**CREG2-protein-like (Os06g0238300) in Oryza sativa [A0A0P0WUZ7]**

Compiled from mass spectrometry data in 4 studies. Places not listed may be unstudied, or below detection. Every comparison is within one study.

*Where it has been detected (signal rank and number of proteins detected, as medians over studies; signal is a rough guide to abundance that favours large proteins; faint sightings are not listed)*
seedling [rank 1300 of 4200 (1 study)]
seed [rank 2800 of 6000 (1 study)]
leaf [rank 4600 of 7800 (3 studies, 1500 to 7000)]

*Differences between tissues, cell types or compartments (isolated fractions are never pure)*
seed vs leaf — Oryza sativa — 1.9x higher (n=3)